== Rpl15 (Large ribosomal subunit protein eL15), Mus musculus [Q9CZM2] (entries 1 to 269 of 539) ==

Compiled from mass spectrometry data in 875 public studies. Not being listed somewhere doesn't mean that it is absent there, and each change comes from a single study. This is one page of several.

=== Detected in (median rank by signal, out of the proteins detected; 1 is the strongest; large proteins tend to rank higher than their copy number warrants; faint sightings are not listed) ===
Paneth cells (Mus musculus with Salmonella enterica) | no. 36 of 4600 (1 study)
Paneth cells | no. 40 of 4600 (1 study)
hematopoietic progenitor cells | no. 66 of 6600 (1 study)
bone marrow inflammatory monocytes | no. 85 of 6700 (1 study)
IMG microglial cells | no. 93 of 7700 (2 studies, 57 to 130)
small cell lung cancer cells | no. 83 of 5700 (1 study)
cardiac outflow tract | no. 89 of 6200 (1 study)
cancer-associated fibroblasts | no. 86 of 5500 (1 study)
primary myoblasts | no. 83 of 5000 (2 studies, 48 to 120)
BMA3.1A7 cells | no. 89 of 5500 (1 study)
J774A.1 cells | no. 70 of 3200 (2 studies, 38 to 100)
neuroblastoma tumor | no. 120 of 8200 (2 studies, 77 to 160)
pluripotent stem cells | no. 110 of 7000 (1 study)
MEF cells | no. 95 of 5100 (1 study)
tenocytes | no. 110 of 6200 (1 study)
J774A.1 cells (Mus musculus with Mycobacterium smegmatis) | no. 30 of 430 (1 study)
CD8+ T cells | no. 120 of 6500 (15 studies, middle half 97 to 170)
thymus | no. 140 of 7800 (3 studies, 93 to 310)
C2C12 cells | no. 120 of 6100 (2 studies, 100 to 130)
mIMCD-3 cells | no. 110 of 5100 (2 studies, 57 to 170)
head | no. 120 of 5800 (1 study)
kidney medullary cells | no. 110 of 4200 (1 study)
embryonic stem cells | no. 120 of 4900 (26 studies, middle half 95 to 190)
Th2 cells | no. 140 of 7200 (2 studies, 77 to 210)
CGR8 cells | no. 140 of 6000 (1 study)
leukemia stem cells | no. 140 of 6100 (2 studies, 120 to 160)
gastruloids | no. 130 of 5000 (1 study)
liver-recruited macrophages | no. 120 of 4600 (1 study)
mini-oocytes | no. 140 of 6000 (1 study)
spinal cord macrophages | no. 170 of 8400 (1 study)
LM3 cells | no. 140 of 5800 (1 study)
Hepa 1-6 cells | no. 160 of 6100 (2 studies)
AML cells | no. 160 of 5600 (1 study)
intestinal crypts | no. 130 of 3800 (2 studies, 120 to 140)
embryonic fibroblasts | no. 150 of 4800 (26 studies, middle half 97 to 300)
bone marrow-derived dendritic cells (Mus musculus with Murine coronavirus) | no. 110 of 2600 (1 study)
neural progenitor cells | no. 110 of 2400 (3 studies, 48 to 300)
bone marrow monocytes | no. 140 of 4100 (1 study)
MutuDC cells | no. 180 of 6400 (1 study)
EpH4 cells | no. 95 of 1800 (1 study)
colon (Mus musculus with Citrobacter rodentium) | no. 160 of 4700 (1 study)
induced regulatory T cells | no. 140 of 3800 (1 study)
preCFU-E bone marrow progenitors | no. 150 of 4400 (1 study)
paw skin | no. 190 of 6900 (2 studies, 130 to 250)
Hoxb8 progenitor cells | no. 160 of 4800 (1 study)
osteoclasts | no. 140 of 3400 (1 study)
neocortex | no. 180 of 5100 (1 study)
CLU177 cells | no. 160 of 4100 (1 study)
tail tendon | no. 120 of 2300 (1 study)
RIL-175 cells | no. 110 of 1900 (1 study)
cytotoxic T cells | no. 200 of 6600 (5 studies, 150 to 410)
Pfa1 cells | no. 160 of 4100 (1 study)
pancreatic epithelial cells | no. 190 of 5400 (1 study)
BV-2 cells | no. 200 of 6000 (5 studies, 100 to 280)
activated B cells | no. 240 of 7800 (2 studies, 230 to 250)
mast cells | no. 220 of 6600 (1 study)
Neuro-2a cells | no. 200 of 5200 (4 studies, 71 to 340)
immortalized macrophages | no. 160 of 3400 (2 studies, 67 to 260)
pancreatic cancer cells | no. 240 of 7100 (1 study)
Ba/F3 cells | no. 200 of 4900 (3 studies, 110 to 260)
intestinal epithelial cells | no. 240 of 7300 (1 study)
T cells | no. 210 of 5100 (4 studies, 130 to 770)
kidney glomerulus | no. 270 of 8800 (1 study)
neural stem cells | no. 180 of 4000 (3 studies, 100 to 200)
distal colon | no. 230 of 6000 (1 study)
CD4+ T cells | no. 230 of 6100 (9 studies, middle half 140 to 440)
stomach | no. 270 of 7700 (3 studies, 240 to 300)
blood progenitor cells | no. 280 of 8300 (1 study)
marginal zone B cells | no. 220 of 4900 (1 study)
retinal progenitor cells | no. 220 of 4700 (1 study)
splenic marginal zone B cells | no. 220 of 4900 (1 study)
calvaria | no. 210 of 4600 (1 study)
embryonic cerebral cortex | no. 250 of 6200 (2 studies, 140 to 350)
large intestine | no. 270 of 7300 (1 study)
RAW264.7 cells | no. 200 of 3800 (6 studies, 83 to 560)
C2C12 myotubes | no. 200 of 3700 (4 studies, 160 to 270)
embryo | no. 240 of 5400 (2 studies, 140 to 330)
small intestine | no. 260 of 6000 (2 studies, 220 to 290)
jejunum | no. 220 of 4500 (4 studies, 140 to 720)
proximal colon | no. 260 of 5900 (1 study)
Y1 cells | no. 200 of 3400 (1 study)
GT1-7 cells | no. 200 of 3700 (1 study)
primary neurons | no. 240 of 5000 (2 studies)
pancreas | no. 180 of 2700 (5 studies, 47 to 490)
skin | no. 180 of 2600 (3 studies, 160 to 550)
NIH-3T3 cells | no. 230 of 4100 (10 studies, middle half 180 to 280)
immortalized bone marrow-derived macrophages | no. 240 of 4400 (5 studies, 17 to 380)
γδT17 cells | no. 280 of 6100 (1 study)
cecum | no. 230 of 4200 (1 study)
bEnd.3 cells | no. 260 of 5300 (2 studies, 180 to 340)
lung tumor-derived cells | no. 150 of 1800 (1 study)
spinal cord stem cell cultures | no. 250 of 4900 (1 study)
AML12 cells | no. 240 of 4100 (3 studies, 140 to 260)
fetal liver HSPCs | no. 240 of 3800 (1 study)
Hoxb8-derived macrophages | no. 280 of 5100 (2 studies, 240 to 310)
iKras PDAC cells | no. 280 of 5100 (1 study)
lineage-negative bone marrow cells | no. 250 of 4000 (1 study)
spleen | no. 310 of 6300 (12 studies, middle half 200 to 640)
macrophages | no. 290 of 5500 (2 studies, 250 to 340)
CT26 cells | no. 180 of 2100 (1 study)
intestinal organoids | no. 270 of 4600 (3 studies, 120 to 360)
Pfa1 embryonic fibroblasts | no. 180 of 1900 (1 study)
MPC3 cells | no. 200 of 2500 (1 study)
preMegE bone marrow progenitors | no. 270 of 4200 (1 study)
granulosa cells | no. 240 of 3200 (1 study)
activated splenocytes | no. 300 of 5000 (1 study)
back skin | no. 250 of 3600 (1 study)
peritoneal macrophages | no. 340 of 6800 (1 study)
pancreatic islets | no. 320 of 5700 (6 studies, 160 to 630)
T-cell blasts | no. 280 of 4100 (1 study)
calvarial osteoblasts | no. 300 of 4800 (1 study)
natural killer cells | no. 290 of 4600 (2 studies, 41 to 540)
naive CD4+ T cells | no. 260 of 3500 (4 studies, 170 to 870)
mammary tumor cells | no. 230 of 2800 (2 studies, 220 to 240)
cultured microglia | no. 370 of 7000 (1 study)
reprogrammed hepatocytes | no. 270 of 3800 (1 study)
small intestine epithelium | no. 290 of 4200 (2 studies, 200 to 380)
ileum | no. 180 of 1600 (3 studies, 160 to 620)
LSK hematopoietic stem and progenitor cells | no. 170 of 1500 (1 study)
hippocampal neurons | no. 380 of 7300 (2 studies, 240 to 530)
naive CD8+ T cells | no. 320 of 4700 (2 studies, 210 to 420)
Hoxb8-derived neutrophils | no. 290 of 3900 (1 study)
MIN6 cells | no. 350 of 5600 (2 studies, 320 to 380)
spinal cord neural stem cells | no. 340 of 5400 (1 study)
gonadal white adipocytes | no. 420 of 7600 (1 study)
kidney tubules | no. 370 of 6100 (2 studies, 360 to 390)
lymph node T cells | no. 400 of 7000 (1 study)
bone marrow | no. 250 of 2600 (5 studies, 69 to 300)
preosteoclasts | no. 360 of 5600 (1 study)
colon absorptive progenitor cells | no. 200 of 1600 (1 study)
bone marrow-derived macrophages (Mus musculus with Mycobacterium avium) | no. 230 of 2100 (1 study)
colon | no. 290 of 3400 (11 studies, middle half 230 to 460)
forepaw | no. 300 of 3500 (1 study)
thoracic aorta | no. 450 of 7900 (1 study)
colon crypt stem cells | no. 200 of 1600 (1 study)
peritoneal exudate cells | no. 360 of 4700 (1 study)
fibroblasts | no. 410 of 6400 (2 studies, 220 to 610)
blastocyst | no. 340 of 4200 (5 studies, 100 to 1000)
hepatocellular carcinoma tumor | no. 180 of 1100 (1 study)
Th17 cells | no. 360 of 4600 (2 studies, 190 to 540)
abscess interface (Mus musculus with Staphylococcus aureus) | no. 250 of 2200 (1 study)
splenic red pulp macrophages | no. 430 of 6400 (1 study)
lens | no. 300 of 3100 (2 studies, 210 to 390)
submandibular gland | no. 340 of 3900 (1 study)
dorsal root ganglion | no. 480 of 7900 (3 studies, 420 to 1100)
cortico-hippocampal neurons | no. 340 of 3800 (1 study)
muscle stem cells | no. 440 of 5900 (2 studies, 200 to 680)
hematopoietic stem cells | no. 220 of 1500 (3 studies, 200 to 1000)
cardiac endothelial cells | no. 270 of 2100 (1 study)
RAW264.7 cells (Mus musculus with Streptococcus suis) | no. 310 of 2800 (1 study)
alveolar macrophages | no. 370 of 4000 (1 study)
lung adenocarcinoma cells | no. 430 of 5500 (1 study)
lymph node fibroblastic reticular cells | no. 310 of 2800 (1 study)
pericytes | no. 410 of 5000 (1 study)
cortical thymic epithelial cells | no. 320 of 2900 (1 study)
hepatoma cells | no. 570 of 8600 (1 study)
ileum (Mus musculus with Schistosoma mansoni) | no. 200 of 1100 (1 study)
colon secretory progenitor cells | no. 210 of 1100 (1 study)
microglia | no. 470 of 5600 (10 studies, middle half 350 to 860)
splenic CD4+ T cells | no. 260 of 1700 (1 study)
spermatogonia | no. 500 of 5900 (2 studies, 400 to 600)
sublingual gland | no. 400 of 3900 (1 study)
gonadal adipose tissue | no. 530 of 6400 (1 study)
lung tumor | no. 470 of 5000 (2 studies, 120 to 820)
prostate | no. 370 of 3100 (2 studies, 330 to 410)
embryonic heart ventricle | no. 150 of 500 (1 study)
epididymal white adipose tissue | no. 470 of 4800 (5 studies, 210 to 970)
quadriceps muscle | no. 380 of 3100 (3 studies, 290 to 1000)
colon enterocytes | no. 260 of 1500 (1 study)
bone marrow pro/pre-B cells | no. 440 of 4200 (1 study)
cornea (Mus musculus with Homo sapiens) | no. 200 of 830 (1 study)
midbrain | no. 490 of 5100 (1 study)
forearm bone | no. 550 of 6400 (1 study)
MII oocytes | no. 500 of 5200 (3 studies, 430 to 1000)
glomerular endothelial cells | no. 440 of 4000 (1 study)
pelvis | no. 540 of 6100 (1 study)
subcutaneous white adipose tissue | no. 540 of 6100 (3 studies, 190 to 560)
primary hepatocytes | no. 490 of 4900 (2 studies, 260 to 710)
E0771 cells | no. 540 of 6000 (1 study)
pancreatic cancer organoids | no. 500 of 5100 (1 study)
hippocampal CA pyramidal cell layer | no. 430 of 3800 (1 study)
reticulocytes | no. 320 of 2000 (1 study)
mesangial cells | no. 420 of 3500 (1 study)
bone marrow-derived macrophages | no. 460 of 4300 (12 studies, middle half 200 to 760)
LLC cells | no. 520 of 5500 (1 study)
cerebral microvessels | no. 340 of 2300 (1 study)
spleen T cells | no. 410 of 3300 (1 study)
intestinal crypt (Paneth cell-enriched) | no. 230 of 1000 (1 study)
embryo head | no. 630 of 7400 (1 study)
late 1-cell embryo | no. 530 of 5200 (2 studies, 490 to 570)
activated CD4+ T cells | no. 500 of 4600 (2 studies, 460 to 540)
olfactory bulb | no. 450 of 3600 (3 studies, 430 to 1500)
bone marrow-derived dendritic cells | no. 400 of 2900 (2 studies, 140 to 660)
ovary | no. 630 of 6900 (2 studies, 550 to 700)
cornea | no. 240 of 1000 (2 studies, 200 to 270)
lung | no. 540 of 5000 (22 studies, middle half 480 to 1400)
nucleus pulposus | no. 490 of 4300 (1 study)
NCU10K cells | no. 460 of 3600 (1 study)
inhibitory forebrain neurons | no. 470 of 3800 (1 study)
liver | no. 520 of 4500 (93 studies, middle half 370 to 770)
dentate gyrus granule cell layer | no. 480 of 3700 (1 study)
peritoneal mast cells | no. 540 of 4700 (1 study)
gastric epithelial cells | no. 520 of 4400 (1 study)
cerebellum | no. 480 of 3600 (11 studies, middle half 380 to 660)
cortical neurons | no. 560 of 4900 (9 studies, middle half 260 to 980)
spermatocytes | no. 670 of 7000 (1 study)
glomerulus | no. 520 of 4200 (5 studies, 220 to 1300)
C2C12 myoblasts | no. 340 of 1700 (1 study)
left atrium | no. 600 of 5300 (2 studies, 470 to 730)
back skin dermis | no. 360 of 1900 (1 study)
right ventricle | no. 580 of 4900 (3 studies, 560 to 700)
oocytes | no. 440 of 2800 (6 studies, 260 to 560)
Hoxb8-FL cells | no. 430 of 2600 (1 study)
liver sinusoidal endothelial cells | no. 680 of 6500 (1 study)
left ventricle | no. 590 of 4800 (5 studies, 530 to 1500)
adipose tissue | no. 700 of 6500 (1 study)
morula | no. 500 of 3300 (3 studies, 240 to 1600)
right atrium | no. 640 of 5500 (2 studies, 470 to 820)
Purkinje cells | no. 450 of 2600 (1 study)
B16 cells | no. 650 of 5600 (1 study)
pulmonary artery smooth muscle cells | no. 410 of 2200 (1 study)
B cells | no. 680 of 6000 (3 studies, 380 to 2000)
circle of Willis | no. 550 of 4000 (1 study)
retina | no. 580 of 4400 (13 studies, middle half 480 to 870)
brain endothelial cells | no. 590 of 4300 (5 studies, 300 to 1100)
cecal submucosal edema | no. 410 of 2100 (1 study)
muscle satellite cells | no. 470 of 2700 (1 study)
spleen B cells | no. 700 of 5900 (2 studies, 580 to 820)
cultured hippocampal neurons | no. 610 of 4400 (1 study)
forebrain excitatory neurons | no. 620 of 4700 (1 study)
PMJ2-R cells | no. 180 of 370 (1 study)
ear dermis | no. 410 of 2000 (1 study)
pre-B cells | no. 510 of 3000 (2 studies, 130 to 890)
colon tuft cells | no. 270 of 830 (1 study)
hippocampal graft (Homo sapiens with Mus musculus) | no. 820 of 7600 (1 study)
activated T cells | no. 450 of 2300 (1 study)
colonic mucus | no. 370 of 1500 (1 study)
8-cell embryo | no. 610 of 3900 (2 studies, 300 to 910)
kidney abscess (Mus musculus with Staphylococcus aureus) | no. 450 of 2100 (1 study)
podocytes | no. 720 of 5500 (2 studies, 390 to 1100)
trachea | no. 350 of 1300 (1 study)
spinal cord | no. 570 of 3300 (5 studies, 220 to 920)
hepatocytes | no. 630 of 3900 (5 studies, 330 to 2700)
late 2-cell embryo | no. 720 of 5200 (2 studies, 670 to 780)
testis | no. 750 of 5500 (8 studies, middle half 660 to 1200)
intestinal dendritic cells | no. 240 of 580 (1 study)
blood basophils | no. 660 of 3700 (1 study)
kidney | no. 760 of 4800 (26 studies, middle half 550 to 970)
cortical GFP-negative cells | no. 680 of 3900 (2 studies, 440 to 930)
saliva | no. 570 of 2700 (1 study)
round spermatids | no. 860 of 6100 (2 studies, 610 to 1100)
blood myeloid cells | no. 850 of 6000 (1 study)
skeletal muscle | no. 640 of 3300 (15 studies, middle half 500 to 820)
sciatic nerve | no. 890 of 6400 (5 studies, 400 to 2100)
cortical astrocytes | no. 380 of 1200 (1 study)
intestine | no. 870 of 6000 (4 studies, 410 to 1000)
intestinal villus | no. 360 of 1000 (1 study)
bone marrow neutrophils | no. 690 of 3700 (4 studies, 240 to 850)
KP-1 cells | no. 680 of 3600 (1 study)
kidney (Mus musculus with Mouse kidney parvovirus) | no. 520 of 2100 (1 study)
frontal cortex | no. 740 of 4200 (3 studies, 410 to 2600)
B16-F10 cells | no. 980 of 7400 (1 study)
femur | no. 900 of 6200 (1 study)
3T3-L1 adipocytes | no. 630 of 3000 (1 study)
soleus muscle | no. 790 of 4500 (6 studies, 690 to 1800)
kidney cortex | no. 510 of 1800 (1 study)
neural retina | no. 950 of 6200 (2 studies, 460 to 1400)
brown adipose tissue | no. 760 of 3800 (12 studies, middle half 540 to 1100)
forebrain | no. 860 of 4700 (2 studies, 790 to 930)